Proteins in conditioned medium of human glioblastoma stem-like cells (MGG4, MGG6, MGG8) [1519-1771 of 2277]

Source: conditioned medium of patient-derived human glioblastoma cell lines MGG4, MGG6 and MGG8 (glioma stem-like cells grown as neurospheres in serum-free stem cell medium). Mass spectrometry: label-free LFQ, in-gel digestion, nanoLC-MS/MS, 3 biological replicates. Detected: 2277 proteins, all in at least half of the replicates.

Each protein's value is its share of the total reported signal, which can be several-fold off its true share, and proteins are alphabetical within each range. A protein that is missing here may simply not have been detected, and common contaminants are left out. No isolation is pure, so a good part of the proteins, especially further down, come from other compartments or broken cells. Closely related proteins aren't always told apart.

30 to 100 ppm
Gene,Accession,Annotated in
AIMP2,Q13155,cytoplasm and cytosol
AKR7A2,O43488,mitochondrion and Golgi
ANP32E,Q9BTT0,cytoplasm and nucleus
ARL2BP,Q9Y2Y0,cytoplasm and mitochondrion
ASF1A,Q9Y294,nucleus and chromosome
CA14,Q9ULX7,membrane
CADM1,Q9BY67,cell membrane and synapse
CD2AP,Q9Y5K6,cytoplasm and cytoskeleton
CDC73,Q6P1J9,nucleus
CDKN2A,P42771,cytoplasm and nucleus
CHM,P24386,cytoplasm and cytosol
CHST14,Q8NCH0,Golgi
CLIP2,Q9UDT6,cytoplasm and cytoskeleton
CLN5,O75503,lysosome and membrane
COLGALT1,Q8NBJ5,endoplasmic reticulum
CRELD2,Q6UXH1,endoplasmic reticulum
CRYL1,Q9Y2S2,cytoplasm
CSDE1,O75534,cytoplasm and stress granule
CTTN,Q14247,cytoplasm and cytoskeleton
DCXR,Q7Z4W1,membrane
DDX46,Q7L014,nucleus and cajal body
DNAJB11,Q9UBS4,endoplasmic reticulum
DNM2,P50570,cytoplasm and cytoskeleton
DTD2,Q96FN9,cytoplasm
E0TJZ9,E0TJZ9,
E0TKT3,E0TKT3,
ELP1,O95163,cytoplasm and nucleus
EML1,O00423,cytoplasm and perinuclear region
EPHB3,P54753,cell membrane and cell projection
EXOSC7,Q15024,nucleus and nucleolus
FAM234A,Q9H0X4,membrane
GAS7,O60861,cytoplasm
GLA,P06280,lysosome
GNB1,P62871,
GRN,P28799,secreted and lysosome
GSTM1/GSTM4,P09488,cytoplasm
HDGFL3,Q9Y3E1,nucleus
HDLBP,Q00341,cytoplasm and nucleus
HGS,Q0V8S0,cytoplasm and early endosome membrane
HSD17B10,Q99714,mitochondrion
IGBP1,P78318,cytoplasm
IGFBP5,P24593,secreted and cytoplasm
K7X216,K7X216,
K7X3H4,K7X3H4,
K7X8U0,K7X8U0,
K7XKZ7,K7XKZ7,
K7XLM7,K7XLM7,
K7XZ65,K7XZ65,
KPNA2,P52292,cytoplasm and nucleus
LIMA1,Q9UHB6,cytoplasm and cell junction
LRRFIP1,Q32MZ4,nucleus and cytoplasm
MACROH2A1,O75367,nucleus and chromosome
MAGED2,Q9UNF1,
MELTF,P08582,cell membrane
MLH1,P40692,nucleus and chromosome
MORF4L1,Q9UBU8,nucleus
MPST,P25325,cytoplasm and mitochondrion
MRI1,Q9BV20,nucleus and cytoplasm
MYEF2,Q9P2K5,nucleus
NAA20,P61599,cytoplasm and nucleus
NENF,Q9UMX5,secreted and extracellular space
NRBP1,Q9UHY1,cytoplasm and cell cortex
NRP1,O14786,secreted and mitochondrion
NUDT14,O95848,cytoplasm
NUP37,Q8NFH4,chromosome and centromere
PAXX,Q9BUH6,nucleus and chromosome
PCBD1,P61457,cytoplasm and nucleus
PGRMC2,O15173,membrane and nucleus
PICALM,Q13492,cell membrane and membrane
PIN1,Q5BIN5,nucleus and cytoplasm
PPIC,P45877,cytoplasm
PPP1CA,Q3T0E7,cytoplasm and nucleus
PPP1R14C,Q8TAE6,cytoplasm and membrane
PPP6C,O00743,mitochondrion and cytoplasm
PSMD9,O00233,
PVR,P15151,cell membrane and secreted
PWP1,Q2HJ56,nucleus and nucleolus
QNG1,Q5T6V5,
RAD21,Q3SWX9,nucleus and chromosome
RBM12,Q9NTZ6,nucleus
RNASET2,O00584,secreted and lysosome
RPA3,P35244,nucleus
SEMA3A,Q14563,secreted
SIRPA,P78324,membrane
SMARCC1,Q92922,nucleus and cytoplasm
SRPX,P78539,cell surface
STX12,Q86Y82,endosome membrane and Golgi
SUCLG2,Q96I99,mitochondrion
SZRD1,Q2KI04,
TIGAR,Q9NQ88,cytoplasm and nucleus
TNFSF13B,Q9Y275,cell membrane and secreted
TP53BP1,Q12888,nucleus and chromosome
TXNL4A,P83876,nucleus
UBR1,Q8IWV7,cytoplasm and cytosol
UNC45A,Q9H3U1,cytoplasm and perinuclear region
VGF,O15240,secreted and cytoplasmic vesicle
VPS25,Q9BRG1,cytoplasm and endosome membrane
YTHDF3,Q7Z739,cytoplasm and cytosol
ZNF207,O43670,nucleus and chromosome

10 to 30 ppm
Gene name,Protein id,Annotated in
ABCE1,P61221,cytoplasm and mitochondrion
ACAT1,P24752,mitochondrion
AGO3,Q9H9G7,cytoplasm and p-body
AIP,O00170,cytoplasm
ALDH2,P05091,mitochondrion
AMDHD2,Q9Y303,
AP2S1,Q17QC5,cell membrane and membrane
AP3B1,O00203,cytoplasmic vesicle and clathrin-coated vesicle membrane
ARPP19,P56211,cytoplasm
ART3,Q13508,cell membrane
ASAH1,Q13510,lysosome and secreted
ATP6V1E1,P11019,apical cell membrane and cytoplasmic vesicle
CA2,P00918,cytoplasm and cell membrane
CANT1,Q8WVQ1,endoplasmic reticulum and Golgi
CASP3,P42574,cytoplasm
CAST,P20810,
CFB,P00751,secreted and cell surface
CGREF1,Q99674,secreted
CHID1,Q9BWS9,secreted and lysosome
CLIP1,P30622,cytoplasm and cytoskeleton
COPS7A,Q9UBW8,cytoplasm and nucleus
CPD,O75976,cell membrane
CSK,P41240,cytoplasm and cell membrane
CSTF2,Q8HXM1,nucleus
CWC27,Q6UX04,nucleus
CYP20A1,Q6UW02,membrane
DCTN3,O75935,cytoplasm and cytoskeleton
DDB2,Q92466,nucleus and chromosome
DEK,P35659,nucleus
DIS3L2,Q8IYB7,cytoplasm and p-body
DNAJA2,O60884,membrane
DSC2,Q02487,cell membrane and cell junction
DUSP3,P51452,nucleus and cytoplasm
DYNC1LI2,O43237,cytoplasm and cytoskeleton
E0TKE9,E0TKE9,
E0TKQ9,E0TKQ9,
EFL1,Q7Z2Z2,
EIF2B2,P49770,cytoplasm and cytosol
EIF3K,Q9UBQ5,nucleus and cytoplasm
EMILIN1,Q9Y6C2,secreted and extracellular space
ERAP2,Q6P179,endoplasmic reticulum
ERP44,Q9BS26,endoplasmic reticulum
ETFA,P13804,mitochondrion
FARP1,Q9Y4F1,cell membrane and synapse
FCHO2,Q0JRZ9,membrane and clathrin-coated pit
FDFT1,P37268,endoplasmic reticulum
FHIT,P49789,cytoplasm and mitochondrion
FIS1,Q9Y3D6,mitochondrion and peroxisome
FN3KRP,Q9HA64,
GIPC1,O14908,cytoplasm and membrane
GIT1,Q9Y2X7,cytoplasm and synapse
GMDS,O60547,
GMPR2,Q9P2T1,
GNAI2,P04899,cytoplasm and cytoskeleton
GNPNAT1,Q96EK6,Golgi and endosome membrane
GPKOW,Q92917,nucleus
HDDC3,Q8N4P3,
HDGFL2,Q7Z4V5,nucleus and cytoplasm
HMOX2,P30519,microsome membrane and endoplasmic reticulum
HS6ST2,Q96MM7,membrane
IL6ST,P40189,cell membrane and secreted
ITGA2,P17301,membrane
ITGAV,P06756,cell membrane and cell junction
JAM3,Q9BX67,cell membrane and cell junction
K7X347,K7X347,
K7X3J0,K7X3J0,
K7X8L5,K7X8L5,
K7X8R4,K7X8R4,
K7X942,K7X942,
K7X987,K7X987,
K7X9E4,K7X9E4,
K7X9F2,K7X9F2,
K7X9Z1,K7X9Z1,
K7XKX5,K7XKX5,
K7XYK4,K7XYK4,
K7XYM8,K7XYM8,
LAMA2,P24043,secreted and extracellular space
LAMA3,Q16787,secreted and extracellular space
LIPA,P38571,lysosome
LRRC20,Q8TCA0,
LRRC47,Q8N1G4,
LSM2,Q9Y333,nucleus
LZTFL1,Q9NQ48,cytoplasm
MAN2B1,O00754,lysosome
MAPDA,Q6DHV7,
MARCKSL1,P49006,cytoplasm and cytoskeleton
MBTPS1,Q14703,endoplasmic reticulum and Golgi
METAP2,P50579,cytoplasm
MOSPD2,Q8NHP6,endoplasmic reticulum
MPZ,P10522,cell membrane
NAXD,Q8IW45,mitochondrion
NECAP2,Q9NVZ3,cytoplasmic vesicle and clathrin-coated vesicle membrane
NT5C2,O46411,cytoplasm and cytosol
NUDCD1,Q96RS6,cytoplasm and nucleus
NUDT16,Q96DE0,nucleus and nucleoplasm
NUDT9,Q9BW91,mitochondrion
OGA,O60502,nucleus and cytoplasm
OSBPL1A,Q9BXW6,late endosome
PAAF1,Q9BRP4,
PDCD10,Q9BUL8,cytoplasm and Golgi
PDLIM3,Q53GG5,cytoplasm and myofibril
POLE3,Q3SZN5,nucleus
PPA2,Q9H2U2,mitochondrion
PPP3R1,P63099,cytoplasm and cytosol
PRKAR1A,P10644,cell membrane
PRPS1,Q2HJ58,
PTK2,Q05397,cell junction and focal adhesion
RAB1B,Q2HJH2,cytoplasm and membrane
RABGAP1,Q9Y3P9,cytoplasm and cytosol
RAP1A/RAP1B,P62833,cell membrane and cytoplasm
RAP1GDS1,P52306,cytoplasm and cytosol
RBM10,P98175,nucleus
RECQL,P46063,nucleus
RPL17,Q3T025,cytoplasm
RPL27,P61356,cytoplasm and cytosol
RPL30,Q3T0D5,cytoplasm
RPS10,Q3T0F4,cytoplasm and nucleus
RPS23,Q3T199,cytoplasm and cytosol
RPUSD2,Q8IZ73,
RTN4R,Q9BZR6,cell membrane and membrane raft
S100A11,P31949,cytoplasm and nucleus
SCRN3,Q0VDG4,
SDF2L1,Q9HCN8,endoplasmic reticulum
SDHA,P31040,mitochondrion
SGCE,O43556,cell membrane and sarcolemma
SLC1A5,Q15758,cell membrane and melanosome
SLTM,Q9NWH9,nucleus
SMAP1,Q8IYB5,cell membrane
SMC2,O95347,nucleus and cytoplasm
SMYD5,Q6GMV2,cytoplasm
SPAG7,O75391,nucleus
SRSF2,Q3MHR5,nucleus and nucleoplasm
STRN3,Q13033,cytoplasm and membrane
SYMPK,Q92797,cytoplasm and cytoskeleton
TAB1,Q15750,cytoplasm and cytosol
THRAP3,Q9Y2W1,nucleus and nucleoplasm
TIMM13,Q9Y5L4,mitochondrion
TMOD2,Q9NZR1,cytoplasm and cytoskeleton
TPPP3,Q9BW30,cytoplasm and cytoskeleton
TXN2,Q95108,mitochondrion
UBA6,A0AVT1,
UBE4A,Q14139,cytoplasm
UBXN4,Q92575,endoplasmic reticulum and nucleus
UFM1,Q2KJG2,nucleus and cytoplasm
ULBP2/RAET1L/RAET1G,Q9BZM5,cell membrane and endoplasmic reticulum
USP11,P51784,nucleus and cytoplasm
UTRN,P46939,postsynaptic cell membrane and cytoplasm
VAMP7,Q17QI5,cytoplasmic vesicle and secretory vesicle membrane
VLDLR,P98155,cell membrane and membrane
VPS26B,Q4G0F5,cytoplasm and membrane
WTAP,Q15007,nucleus and nucleoplasm
YLPM1,P49750,nucleus
ZBTB8OS,Q8IWT0,
ZZEF1,O43149,